== PCI domain-containing protein 2 (PCID2) in Gallus gallus ==

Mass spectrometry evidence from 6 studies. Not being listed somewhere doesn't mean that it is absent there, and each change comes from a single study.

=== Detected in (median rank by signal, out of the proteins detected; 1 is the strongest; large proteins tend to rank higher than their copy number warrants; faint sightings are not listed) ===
midbrain  no. 1000 of 5800 (1 study)
DT40 cells  no. 1700 of 5100 (2 studies, 900 to 2600)
chondrogenic micromass culture  no. 2300 of 5900 (1 study)
brain  no. 3200 of 6300 (1 study)
liver  no. 3000 of 5300 (1 study)

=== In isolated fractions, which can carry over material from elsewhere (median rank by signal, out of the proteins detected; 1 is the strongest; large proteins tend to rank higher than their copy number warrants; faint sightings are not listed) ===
DT40 cells, chromatin  no. 1100 of 5700 (1 study)